**Proteins of the extracellular matrix deposited by MRC-5 human lung fibroblasts after exposure to mesothelioma or mesothelial conditioned media [1-284 of 852]**

MRC-5 human fetal lung fibroblasts were cultured in conditioned media from patient-derived mesothelioma cell lines, which activates them into cancer-associated-like fibroblasts, or from the non-malignant mesothelial line Met-5A. The cells were then stripped away, and the matrix they had laid down was dissolved in urea and profiled with isobaric tags. This page pools all of these conditions into a single picture of fibroblast-made matrix.

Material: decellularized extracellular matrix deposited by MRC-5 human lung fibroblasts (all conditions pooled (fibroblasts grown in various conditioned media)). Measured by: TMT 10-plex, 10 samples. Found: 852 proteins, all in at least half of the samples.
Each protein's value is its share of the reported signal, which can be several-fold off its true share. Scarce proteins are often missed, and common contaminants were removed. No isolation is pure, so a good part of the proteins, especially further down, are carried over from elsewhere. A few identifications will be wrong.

| rank | gene name | name | share (%) | known location |
| --- | --- | --- | --- | --- |
| 1 | MYH9 | Myosin-9 | 5.8 | cytoplasm and cytoskeleton |
| 2 | FN1 | Fibronectin | 5.1 | secreted and extracellular space |
| 3 | COL6A3 | Collagen alpha-3(VI) chain | 5 | secreted and extracellular space |
| 4 | TNC | Tenascin | 2.3 | secreted and extracellular space |
| 5 | COL12A1 | Collagen alpha-1(XII) chain | 2.2 | secreted and extracellular space |
| 6 | PLEC | Plectin | 2.1 | cytoplasm and cytoskeleton |
| 7 | HSPG2 | Basement membrane-specific heparan sulfate proteoglycan core protein | 1.9 | secreted and extracellular space |
| 8 | VIM | Vimentin | 1.7 | cytoplasm and cytoskeleton |
| 9 | ACTG1/ACTB | Actin, cytoplasmic 2 | 1.3 | cytoplasm and cytoskeleton |
| 10 | MYH10 | Myosin-10 | 1.2 | cell projection and lamellipodium |
| 11 | FBN1 | Fibrillin-1 | 1.1 | secreted and extracellular space |
| 12 | LMNA | Prelamin-A/C | 0.97 | nucleus and nucleoplasm |
| 13 | TUBB4B | Tubulin beta-4B chain | 0.91 | cytoplasm and cytoskeleton |
| 14 | H2BC4/H2BC14/H2BC9/… | Histone H2B type 1-C/E/F/G/I | 0.89 | nucleus and chromosome |
| 15 | TUBA1B | Tubulin alpha-1B chain | 0.88 | cytoplasm and cytoskeleton |
| 16 | TGM2 | Protein-glutamine gamma-glutamyltransferase 2 | 0.78 | cytoplasm and cytosol |
| 17 | FLNA | Filamin-A | 0.76 | cytoplasm and cell cortex |
| 18 | RRBP1 | Ribosome-binding protein 1 | 0.7 | endoplasmic reticulum |
| 19 | COL6A1 | Collagen alpha-1(VI) chain | 0.7 | secreted and extracellular space |
| 20 | TGFBI | Transforming growth factor-beta-induced protein ig-h3 | 0.7 | secreted and extracellular space |
| 21 | MVP | Major vault protein | 0.69 | cytoplasm and nucleus |
| 22 | THBS1 | Thrombospondin-1 | 0.66 | secreted and cell surface |
| 23 | LGALS1 | Galectin-1 | 0.57 | secreted and extracellular space |
| 24 | CKAP4 | Cytoskeleton-associated protein 4 | 0.55 | endoplasmic reticulum and cell membrane |
| 25 | FAT1 | Protocadherin Fat 1 | 0.54 | cell membrane and nucleus |
| 26 | COL6A2 | Collagen alpha-2(VI) chain | 0.54 | secreted and extracellular space |
| 27 | THSD4 | Thrombospondin type-1 domain-containing protein 4 | 0.53 | secreted and extracellular space |
| 28 | EMILIN1 | EMILIN-1 | 0.5 | secreted and extracellular space |
| 29 | HNRNPU | Heterogeneous nuclear ribonucleoprotein U | 0.49 | nucleus and chromosome |
| 30 | HNRNPM | Heterogeneous nuclear ribonucleoprotein M | 0.49 | nucleus and nucleolus |
| 31 | MYO1C | Unconventional myosin-Ic | 0.48 | cytoplasm and nucleus |
| 32 | COL1A1 | Collagen alpha-1(I) chain | 0.47 | secreted and extracellular space |
| 33 | VDAC1 | Non-selective voltage-gated ion channel VDAC1 | 0.47 | mitochondrion and cell membrane |
| 34 | MYLK | Myosin light chain kinase, smooth muscle | 0.47 | cytoplasm and cell projection |
| 35 | NID2 | Nidogen-2 | 0.45 | secreted and extracellular space |
| 36 | LMNB1 | Lamin-B1 | 0.43 | nucleus |
| 37 | FBN2 | Fibrillin-2 | 0.42 | secreted and extracellular space |
| 38 | LTBP1 | Latent-transforming growth factor beta-binding protein 1 | 0.41 | secreted and extracellular space |
| 39 | LAMC1 | Laminin subunit gamma-1 | 0.39 | secreted and extracellular space |
| 40 | MYL6 | Myosin light polypeptide 6 | 0.38 |  |
| 41 | NT5E | 5'-nucleotidase | 0.37 | cell membrane |
| 42 | MXRA5 | Matrix-remodeling-associated protein 5 | 0.36 | secreted |
| 43 | DYNC1H1 | Cytoplasmic dynein 1 heavy chain 1 | 0.35 | cytoplasm and cytoskeleton |
| 44 | NPM1 | Nucleophosmin | 0.35 | nucleus and nucleolus |
| 45 | H4C1 | Histone H4 | 0.35 | nucleus and chromosome |
| 46 | COL1A2 | Collagen alpha-2(I) chain | 0.35 | secreted and extracellular space |
| 47 | IMMT | MICOS complex subunit MIC60 | 0.35 | mitochondrion |
| 48 | PKM | Pyruvate kinase PKM | 0.34 | cytoplasm and nucleus |
| 49 | VDAC2 | Non-selective voltage-gated ion channel VDAC2 | 0.32 | mitochondrion and membrane |
| 50 | LMNB2 | Lamin-B2 | 0.31 | nucleus |
| 51 | MYL9 | Myosin regulatory light polypeptide 9 | 0.3 | cytoplasm and cytoskeleton |
| 52 | H1-5 | Histone H1.5 | 0.29 | nucleus and chromosome |
| 53 | POSTN | Periostin | 0.29 | Golgi and secreted |
| 54 | FLOT1 | Flotillin-1 | 0.28 | cell membrane and endosome |
| 55 | NES | Nestin | 0.28 |  |
| 56 | ASPH | Aspartyl/asparaginyl beta-hydroxylase | 0.28 | endoplasmic reticulum and sarcoplasmic reticulum membrane |
| 57 | GAPDH | Glyceraldehyde-3-phosphate dehydrogenase | 0.28 | cytoplasm and cytosol |
| 58 | LAMB1 | Laminin subunit beta-1 | 0.28 | secreted and extracellular space |
| 59 | HSPA5 | Endoplasmic reticulum chaperone BiP | 0.28 | endoplasmic reticulum and melanosome |
| 60 | FBLN2 | Fibulin-2 | 0.27 | secreted and extracellular space |
| 61 | PXDN | Peroxidasin homolog | 0.27 | secreted and extracellular space |
| 62 | PRKDC | DNA-dependent protein kinase catalytic subunit | 0.27 | nucleus and nucleolus |
| 63 | NCL | Nucleolin | 0.26 | nucleus and nucleolus |
| 64 | SLC25A6/SLC25A4 | ADP/ATP translocase 3 | 0.26 | mitochondrion and membrane |
| 65 | RPL3 | Large ribosomal subunit protein uL3 | 0.25 | nucleus and nucleolus |
| 66 | RPL7 | Large ribosomal subunit protein uL30 | 0.25 | cytoplasm |
| 67 | RPS3 | Small ribosomal subunit protein uS3 | 0.25 | cytoplasm and nucleus |
| 68 | RAI14 | Ankycorbin | 0.25 | cytoplasm and cytoskeleton |
| 69 | TUBB6 | Tubulin beta-6 chain | 0.25 | cytoplasm and cytoskeleton |
| 70 | HSP90B1 | Endoplasmin | 0.25 | endoplasmic reticulum and sarcoplasmic reticulum lumen |
| 71 | EEF1A1P5/EEF1A1/EEF1A2 | Putative elongation factor 1-alpha-like 3 | 0.24 | cytoplasm |
| 72 | SERPINH1 | Serpin H1 | 0.24 | endoplasmic reticulum |
| 73 | LAMA4 | Laminin subunit alpha-4 | 0.24 | secreted and extracellular space |
| 74 | HSPB1 | Heat shock protein beta-1 | 0.23 | cytoplasm and nucleus |
| 75 | RPL4 | Large ribosomal subunit protein uL4 | 0.23 | cytoplasm |
| 76 | HNRNPUL2 | Heterogeneous nuclear ribonucleoprotein U-like protein 2 | 0.23 | nucleus |
| 77 | RPS8 | Small ribosomal subunit protein eS8 | 0.22 | cytoplasm and membrane |
| 78 | H2AX | Histone H2AX | 0.22 | nucleus and chromosome |
| 79 | RPN1 | Dolichyl-diphosphooligosaccharide--protein glycosyltransferase subunit 1 | 0.22 | endoplasmic reticulum and melanosome |
| 80 | RPL24 | Large ribosomal subunit protein eL24 | 0.22 | cytoplasm |
| 81 | CLTC | Clathrin heavy chain 1 | 0.22 | cytoplasmic vesicle membrane and membrane |
| 82 | HSPA8 | Heat shock cognate 71 kDa protein | 0.21 | cytoplasm and melanosome |
| 83 | HADHA | Trifunctional enzyme subunit alpha, mitochondrial | 0.21 | mitochondrion |
| 84 | EPRS1 | Bifunctional glutamate/proline--tRNA ligase | 0.21 | cytoplasm and cytosol |
| 85 | LTBP4 | Latent-transforming growth factor beta-binding protein 4 | 0.21 | secreted and extracellular space |
| 86 | STOM | Stomatin | 0.21 | cell membrane and cytoplasm |
| 87 | TPM4 | Tropomyosin alpha-4 chain | 0.21 | cytoplasm and cytoskeleton |
| 88 | RBMX/RBMXL1 | RNA-binding motif protein, X chromosome | 0.21 | nucleus |
| 89 | RPS4X | Small ribosomal subunit protein eS4, X isoform | 0.2 | cytoplasm and nucleus |
| 90 | DDX5 | Probable ATP-dependent RNA helicase DDX5 | 0.2 | nucleus and nucleolus |
| 91 | EFEMP2 | EGF-containing fibulin-like extracellular matrix protein 2 | 0.2 | secreted and extracellular space |
| 92 | GLG1 | Golgi apparatus protein 1 | 0.2 | Golgi and cytoplasm |
| 93 | RPL10 | Large ribosomal subunit protein uL16 | 0.2 | cytoplasm |
| 94 | RPS6 | Small ribosomal subunit protein eS6 | 0.2 | cytoplasm and nucleus |
| 95 | ERLIN2 | Erlin-2 | 0.2 | endoplasmic reticulum |
| 96 | RPS3A | Small ribosomal subunit protein eS1 | 0.2 | cytoplasm and nucleus |
| 97 | MYO1B | Unconventional myosin-Ib | 0.2 |  |
| 98 | CAVIN1 | Caveolae-associated protein 1 | 0.2 | membrane and caveola |
| 99 | HP1BP3 | Heterochromatin protein 1-binding protein 3 | 0.19 | nucleus and chromosome |
| 100 | FLNC | Filamin-C | 0.19 | cytoplasm and membrane |
| 101 | MPRIP | Myosin phosphatase Rho-interacting protein | 0.19 | cytoplasm and cytoskeleton |
| 102 | CAPN2 | Calpain-2 catalytic subunit | 0.19 | cytoplasm and cell membrane |
| 103 | RPS11 | Small ribosomal subunit protein uS17 | 0.18 | cytoplasm and nucleus |
| 104 | LMO7 | LIM domain only protein 7 | 0.18 |  |
| 105 | TUBB3 | Tubulin beta-3 chain | 0.18 | cytoplasm and cytoskeleton |
| 106 | RPL6 | Large ribosomal subunit protein eL6 | 0.18 | cytoplasm and cytosol |
| 107 | PDIA3 | Protein disulfide-isomerase A3 | 0.18 | endoplasmic reticulum and melanosome |
| 108 | RPS2 | Small ribosomal subunit protein uS5 | 0.18 | cytoplasm and nucleus |
| 109 | CAMK2D | Calcium/calmodulin-dependent protein kinase type II subunit delta | 0.18 | cell membrane and sarcolemma |
| 110 | HSP90AA1 | Heat shock protein HSP 90-alpha | 0.17 | nucleus and cytoplasm |
| 111 | HSP90AB1 | Heat shock protein HSP 90-beta | 0.17 | cytoplasm and melanosome |
| 112 | HLA-A | HLA class I histocompatibility antigen, A alpha chain | 0.17 | cell membrane and endoplasmic reticulum |
| 113 | ATP5F1A | ATP synthase F(1) complex subunit alpha, mitochondrial | 0.17 | mitochondrion and cell membrane |
| 114 | MYL12A/MYL12B | Myosin regulatory light chain 12A | 0.17 |  |
| 115 | H3C15/H3C1/H3-4/… | Histone H3.2 | 0.17 | nucleus and chromosome |
| 116 | P4HB | Protein disulfide-isomerase | 0.17 | endoplasmic reticulum and melanosome |
| 117 | GNAI2 | Guanine nucleotide-binding protein G(i) subunit alpha-2 | 0.16 | cytoplasm and cytoskeleton |
| 118 | LOXL2 | Lysyl oxidase homolog 2 | 0.16 | secreted and extracellular space |
| 119 | MATN2 | Matrilin-2 | 0.16 | secreted |
| 120 | VDAC3 | Non-selective voltage-gated ion channel VDAC3 | 0.16 | mitochondrion and membrane |
| 121 | WDR1 | WD repeat-containing protein 1 | 0.16 | cytoplasm and cytoskeleton |
| 122 | ACTN1 | Alpha-actinin-1 | 0.16 | cytoplasm and cytoskeleton |
| 123 | FGL2 | Fibroleukin | 0.16 | secreted |
| 124 | RPL13 | Large ribosomal subunit protein eL13 | 0.16 | cytoplasm |
| 125 | LRRC17 | Leucine-rich repeat-containing protein 17 | 0.16 | secreted and extracellular space |
| 126 | H1-4 | Histone H1.4 | 0.15 | nucleus and chromosome |
| 127 | CTSB | Cathepsin B | 0.15 | lysosome and melanosome |
| 128 | PHB2 | Prohibitin-2 | 0.15 | mitochondrion and cytoplasm |
| 129 | COL4A2 | Collagen alpha-2(IV) chain | 0.15 | secreted and extracellular space |
| 130 | FLOT2 | Flotillin-2 | 0.15 | cell membrane and membrane |
| 131 | RPL18A | Large ribosomal subunit protein eL20 | 0.15 | cytoplasm |
| 132 | RNH1 | Ribonuclease inhibitor | 0.15 | cytoplasm and nucleus |
| 133 | NUMA1 | Nuclear mitotic apparatus protein 1 | 0.15 | nucleus and nucleoplasm |
| 134 | ENO1 | Alpha-enolase | 0.15 | cytoplasm and cell membrane |
| 135 | TOP1 | DNA topoisomerase 1 | 0.15 | nucleus and nucleolus |
| 136 | RPL7A | Large ribosomal subunit protein eL8 | 0.15 | cytoplasm |
| 137 | MACROH2A1 | Core histone macro-H2A.1 | 0.15 | nucleus and chromosome |
| 138 | ACSL4 | Long-chain-fatty-acid--CoA ligase 4 | 0.15 | mitochondrion and peroxisome |
| 139 | SVIL | Supervillin | 0.15 | cell membrane and cytoplasm |
| 140 | ACTC1/ACTG2/ACTA1/… | Actin, alpha cardiac muscle 1 | 0.14 | cytoplasm and cytoskeleton |
| 141 | BGN | Biglycan | 0.14 | secreted and extracellular space |
| 142 | PLAT | Tissue-type plasminogen activator | 0.14 | secreted and extracellular space |
| 143 | TOP2B | DNA topoisomerase 2-beta | 0.14 | nucleus and nucleolus |
| 144 | RPS9 | Small ribosomal subunit protein uS4 | 0.14 | cytoplasm and nucleus |
| 145 | RPS13 | Small ribosomal subunit protein uS15 | 0.14 | cytoplasm and nucleus |
| 146 | COL18A1 | Collagen alpha-1(XVIII) chain | 0.14 | secreted and extracellular space |
| 147 | IGF2BP2 | Insulin-like growth factor 2 mRNA-binding protein 2 | 0.14 | nucleus and cytoplasm |
| 148 | COL3A1 | Collagen alpha-1(III) chain | 0.14 | secreted and extracellular space |
| 149 | UACA | Uveal autoantigen with coiled-coil domains and ankyrin repeats | 0.14 | nucleus and cytoplasm |
| 150 | CCT3 | T-complex protein 1 subunit gamma | 0.14 | cytoplasm |
| 151 | COPA | Coatomer subunit alpha | 0.14 | cytoplasm and Golgi |
| 152 | KTN1 | Kinectin | 0.14 | endoplasmic reticulum |
| 153 | PARP1 | Poly [ADP-ribose] polymerase 1 | 0.14 | chromosome and nucleus |
| 154 | GANAB | Neutral alpha-glucosidase AB | 0.13 | endoplasmic reticulum and Golgi |
| 155 | RPS27A/UBA52/UBB/… | Ubiquitin-ribosomal protein eS31 fusion protein | 0.13 | cytoplasm and nucleus |
| 156 | RPLP2 | Large ribosomal subunit protein P2 | 0.13 |  |
| 157 | TUFM | Elongation factor Tu, mitochondrial | 0.13 | mitochondrion |
| 158 | GSN | Gelsolin | 0.13 | cytoplasm and cytoskeleton |
| 159 | RPS17 | Small ribosomal subunit protein eS17 | 0.13 | cytoplasm and nucleus |
| 160 | CALR | Calreticulin | 0.13 | endoplasmic reticulum and cytoplasm |
| 161 | RPS16 | Small ribosomal subunit protein uS9 | 0.13 | cytoplasm and nucleus |
| 162 | GLUD1/GLUD2 | Glutamate dehydrogenase 1, mitochondrial | 0.13 | mitochondrion and endoplasmic reticulum |
| 163 | ANPEP | Aminopeptidase N | 0.13 | cell membrane |
| 164 | ATAD3A/ATAD3B | ATPase family AAA domain-containing protein 3A | 0.13 | mitochondrion |
| 165 | TUBB | Tubulin beta chain | 0.13 | cytoplasm and cytoskeleton |
| 166 | GNB2 | Guanine nucleotide-binding protein G(I)/G(S)/G(T) subunit beta-2 | 0.13 | cytoplasm and perinuclear region |
| 167 | RPL13A | Large ribosomal subunit protein uL13 | 0.12 | cytoplasm |
| 168 | LTBP2 | Latent-transforming growth factor beta-binding protein 2 | 0.12 | secreted and extracellular space |
| 169 | HNRNPC/HNRNPCL4/HNRNPCL1/… | Heterogeneous nuclear ribonucleoproteins C1/C2 | 0.12 | nucleus |
| 170 | IDH1 | Isocitrate dehydrogenase [NADP] cytoplasmic | 0.12 | cytoplasm and cytosol |
| 171 | RACK1 | Small ribosomal subunit protein RACK1 | 0.12 | cell membrane and cytoplasm |
| 172 | HNRNPR | Heterogeneous nuclear ribonucleoprotein R | 0.12 | nucleus and microsome |
| 173 | RPS19 | Small ribosomal subunit protein eS19 | 0.12 | cytoplasm and nucleus |
| 174 | CFL1 | Cofilin-1 | 0.12 | nucleus and cytoplasm |
| 175 | PPIB | Peptidyl-prolyl cis-trans isomerase B | 0.12 | virion and endoplasmic reticulum |
| 176 | CHCHD3 | MICOS complex subunit MIC19 | 0.12 | mitochondrion and cytoplasm |
| 177 | RPLP0/RPLP0P6 | Large ribosomal subunit protein uL10 | 0.12 | nucleus and cytoplasm |
| 178 | HNRNPA1/HNRNPA1L2 | Heterogeneous nuclear ribonucleoprotein A1 | 0.12 | nucleus and cytoplasm |
| 179 | RPL8 | Large ribosomal subunit protein uL2 | 0.12 | cytoplasm |
| 180 | RPL11 | Large ribosomal subunit protein uL5 | 0.12 | nucleus and nucleolus |
| 181 | AHNAK | Neuroblast differentiation-associated protein AHNAK | 0.11 | nucleus |
| 182 | RPS18 | Small ribosomal subunit protein uS13 | 0.11 | cytoplasm |
| 183 | XRCC5 | X-ray repair cross-complementing protein 5 | 0.11 | nucleus and nucleolus |
| 184 | FBLN1 | Fibulin-1 | 0.11 | secreted and extracellular space |
| 185 | PFKP | ATP-dependent 6-phosphofructokinase, platelet type | 0.11 | cytoplasm |
| 186 | NDUFB9 | NADH dehydrogenase [ubiquinone] 1 beta subcomplex subunit 9 | 0.11 | mitochondrion |
| 187 | ATP2A2 | Sarcoplasmic/endoplasmic reticulum calcium ATPase 2 | 0.11 | endoplasmic reticulum and sarcoplasmic reticulum membrane |
| 188 | EEF2 | Elongation factor 2 | 0.11 | cytoplasm and nucleus |
| 189 | NID1 | Nidogen-1 | 0.11 | secreted and extracellular space |
| 190 | RARS1 | Arginine--tRNA ligase, cytoplasmic | 0.11 | cytoplasm and cytosol |
| 191 | RPL17 | Large ribosomal subunit protein uL22 | 0.11 | cytoplasm |
| 192 | TCP1 | T-complex protein 1 subunit alpha | 0.1 | cytoplasm and cytosol |
| 193 | MAP1B | Microtubule-associated protein 1B | 0.1 | cytoplasm and cytoskeleton |
| 194 | MYOF | Myoferlin | 0.1 | cell membrane and nucleus |
| 195 | LGALS3 | Galectin-3 | 0.1 | cytoplasm and nucleus |
| 196 | LOXL1 | Lysyl oxidase homolog 1 | 0.1 | secreted and extracellular space |
| 197 | TUBA1A | Tubulin alpha-1A chain | 0.1 | cytoplasm and cytoskeleton |
| 198 | FSCN1 | Fascin | 0.1 | cytoplasm and cytosol |
| 199 | DARS1 | Aspartate--tRNA ligase, cytoplasmic | 0.1 | cytoplasm and cytosol |
| 200 | COL5A1 | Collagen alpha-1(V) chain | 0.1 | secreted and extracellular space |
| 201 | AIMP1 | Aminoacyl tRNA synthase complex-interacting multifunctional protein 1 | 0.1 | nucleus and cytoplasm |
| 202 | RPS15A | Small ribosomal subunit protein uS8 | 0.1 | cytoplasm and nucleus |
| 203 | EHD2 | EH domain-containing protein 2 | 0.1 | cell membrane and membrane |
| 204 | RPS24 | Small ribosomal subunit protein eS24 | 0.1 | cytoplasm and nucleus |
| 205 | AGRN | Agrin | 0.1 | secreted and extracellular space |
| 206 | UGDH | UDP-glucose 6-dehydrogenase | 0.1 |  |
| 207 | MSN | Moesin | 0.099 | cell membrane and cytoplasm |
| 208 | RTCB | RNA-splicing ligase RtcB homolog | 0.099 | nucleus and cytoplasm |
| 209 | PPIA | Peptidyl-prolyl cis-trans isomerase A | 0.099 | cytoplasm and secreted |
| 210 | DCN | Decorin | 0.099 | secreted and extracellular space |
| 211 | HNRNPA2B1 | Heterogeneous nuclear ribonucleoproteins A2/B1 | 0.099 | nucleus and nucleoplasm |
| 212 | ATP6V0D1 | V-type proton ATPase subunit d 1 | 0.098 | membrane and lysosome |
| 213 | GNB1 | Guanine nucleotide-binding protein G(I)/G(S)/G(T) subunit beta-1 | 0.097 |  |
| 214 | YWHAZ | 14-3-3 protein zeta/delta | 0.096 | cytoplasm and melanosome |
| 215 | CANX | Calnexin | 0.096 | endoplasmic reticulum and mitochondrion |
| 216 | HSPA9 | Stress-70 protein, mitochondrial | 0.096 | mitochondrion and nucleus |
| 217 | DDX3X/DDX3Y | ATP-dependent RNA helicase DDX3X | 0.095 | cell membrane and nucleus |
| 218 | PRKCA | Protein kinase C alpha type | 0.095 | cytoplasm and cell membrane |
| 219 | H1-0 | Histone H1.0 | 0.094 | nucleus and chromosome |
| 220 | COL16A1 | Collagen alpha-1(XVI) chain | 0.094 | secreted and extracellular space |
| 221 | COX7A2 | Cytochrome c oxidase subunit 7A2, mitochondrial | 0.094 | mitochondrion |
| 222 | RPL23 | Large ribosomal subunit protein uL14 | 0.094 | cytoplasm |
| 223 | ACTR3 | Actin-related protein 3 | 0.094 | cytoplasm and cytoskeleton |
| 224 | RAN | GTP-binding nuclear protein Ran | 0.094 | nucleus and cytoplasm |
| 225 | RSL1D1 | Ribosomal L1 domain-containing protein 1 | 0.094 | nucleus and nucleolus |
| 226 | SMS | Spermine synthase | 0.094 |  |
| 227 | RPL9 | Large ribosomal subunit protein uL6 | 0.093 | cytoplasm |
| 228 | H2BC21 | Histone H2B type 2-E | 0.093 | nucleus and chromosome |
| 229 | RPL26/RPL26L1 | Large ribosomal subunit protein uL24 | 0.093 | cytoplasm |
| 230 | COX4I1 | Cytochrome c oxidase subunit 4 isoform 1, mitochondrial | 0.092 | mitochondrion |
| 231 | COL4A1 | Collagen alpha-1(IV) chain | 0.092 | secreted and extracellular space |
| 232 | LRP1 | Prolow-density lipoprotein receptor-related protein 1 | 0.091 | cell membrane and membrane |
| 233 | RPL28 | Large ribosomal subunit protein eL28 | 0.091 | cytoplasm |
| 234 | BASP1 | Brain acid soluble protein 1 | 0.091 | cell membrane and cell projection |
| 235 | NNT | NAD(P) transhydrogenase, mitochondrial | 0.09 | mitochondrion |
| 236 | SAMM50 | Sorting and assembly machinery component 50 homolog | 0.088 | mitochondrion and cytoplasm |
| 237 | RPL36A | Large ribosomal subunit protein eL42 | 0.088 | cytoplasm |
| 238 | TLN1 | Talin-1 | 0.087 | cell projection and ruffle membrane |
| 239 | ERLIN1 | Erlin-1 | 0.087 | endoplasmic reticulum |
| 240 | RPS10 | Small ribosomal subunit protein eS10 | 0.087 | cytoplasm and nucleus |
| 241 | RPL27 | Large ribosomal subunit protein eL27 | 0.087 | cytoplasm and cytosol |
| 242 | GPC1 | Glypican-1 | 0.086 | cell membrane and endosome |
| 243 | RPL35A | Large ribosomal subunit protein eL33 | 0.086 | cytoplasm |
| 244 | PRDX1 | Peroxiredoxin-1 | 0.086 | cytoplasm and melanosome |
| 245 | ATP5F1B | ATP synthase F(1) complex subunit beta, mitochondrial | 0.085 | mitochondrion |
| 246 | CD44 | CD44 antigen | 0.085 | cell membrane and cell projection |
| 247 | RHOC | Rho-related GTP-binding protein RhoC | 0.085 | cell membrane and cleavage furrow |
| 248 | BANF1 | Barrier-to-autointegration factor | 0.085 | nucleus and chromosome |
| 249 | HADHB | Trifunctional enzyme subunit beta, mitochondrial | 0.084 | mitochondrion and endoplasmic reticulum |
| 250 | MACROH2A2 | Core histone macro-H2A.2 | 0.084 | nucleus and chromosome |
| 251 | RAB7A | Ras-related protein Rab-7a | 0.084 | cytoplasmic vesicle and phagosome membrane |
| 252 | RPL14 | Large ribosomal subunit protein eL14 | 0.084 | cytoplasm |
| 253 | RPS7 | Small ribosomal subunit protein eS7 | 0.084 | cytoplasm and cytoskeleton |
| 254 | RPL27A | Large ribosomal subunit protein uL15 | 0.083 | cytoplasm |
| 255 | RPL21 | Large ribosomal subunit protein eL21 | 0.083 | cytoplasm and cytosol |
| 256 | HNRNPK | Heterogeneous nuclear ribonucleoprotein K | 0.082 | cytoplasm and nucleus |
| 257 | EIF4A1/EIF4A2 | Eukaryotic initiation factor 4A-I | 0.082 | cytoplasm and perinuclear region |
| 258 | RPL18 | Large ribosomal subunit protein eL18 | 0.082 | cytoplasm and cytosol |
| 259 | SLC25A3 | Solute carrier family 25 member 3 | 0.082 | mitochondrion |
| 260 | CD59 | CD59 glycoprotein | 0.081 | cell membrane and secreted |
| 261 | CCT6A | T-complex protein 1 subunit zeta | 0.081 | cytoplasm |
| 262 | RPL34 | Large ribosomal subunit protein eL34 | 0.081 | cytoplasm and cytosol |
| 263 | PFN1 | Profilin-1 | 0.081 | cytoplasm and cytoskeleton |
| 264 | RALY | RNA-binding protein Raly | 0.081 | nucleus |
| 265 | TAGLN | Transgelin | 0.08 | cytoplasm |
| 266 | MYO6 | Unconventional myosin-VI | 0.08 | Golgi and nucleus |
| 267 | MATR3 | Matrin-3 | 0.08 | nucleus |
| 268 | ANXA6 | Annexin A6 | 0.08 | cytoplasm and melanosome |
| 269 | VCAN | Versican core protein | 0.079 | secreted and extracellular space |
| 270 | PDLIM7 | PDZ and LIM domain protein 7 | 0.079 | cytoplasm and cytoskeleton |
| 271 | ITGB1 | Integrin beta-1 | 0.078 | cell membrane and cell projection |
| 272 | RBM14 | RNA-binding protein 14 | 0.077 | nucleus and nucleolus |
| 273 | PHB1 | Prohibitin 1 | 0.077 | mitochondrion and nucleus |
| 274 | HNRNPH1 | Heterogeneous nuclear ribonucleoprotein H | 0.077 | nucleus and nucleoplasm |
| 275 | SFPQ | Splicing factor, proline- and glutamine-rich | 0.077 | nucleus and cytoplasm |
| 276 | ACTN4 | Alpha-actinin-4 | 0.076 | nucleus and cytoplasm |
| 277 | NDUFA9 | NADH dehydrogenase [ubiquinone] 1 alpha subcomplex subunit 9, mitochondrial | 0.075 | mitochondrion |
| 278 | S100A13 | Protein S100-A13 | 0.075 | cytoplasm and secreted |
| 279 | IDH2 | Isocitrate dehydrogenase [NADP], mitochondrial | 0.075 | mitochondrion |
| 280 | PBXIP1 | Pre-B-cell leukemia transcription factor-interacting protein 1 | 0.073 | cytoplasm and cytoskeleton |
| 281 | RPL15 | Large ribosomal subunit protein eL15 | 0.073 | cytoplasm |
| 282 | RAB13 | Ras-related protein Rab-13 | 0.073 | cell membrane and cytoplasmic vesicle membrane |
| 283 | GLIPR2 | Golgi-associated plant pathogenesis-related protein 1 | 0.073 | Golgi |
| 284 | KIF5B | Kinesin-1 heavy chain | 0.072 | cytoplasm and cytoskeleton |

Classic matrix components rank high: fibronectin, collagen VI, tenascin-C, collagen XII, perlecan, fibrillin-1, TGFBI and thrombospondin-1, along with the crosslinking enzyme transglutaminase 2. Non-muscle myosins, plectin, vimentin, lamins and histones are also prominent. This is typical of cell-derived matrices, where decellularization leaves cytoskeletal and nuclear remnants, so the preparation should be regarded as matrix-enriched rather than pure. Values are each protein's share of the total signal, not absolute amounts. All samples derive from one fibroblast line, so the replicates are repeats rather than independent individuals.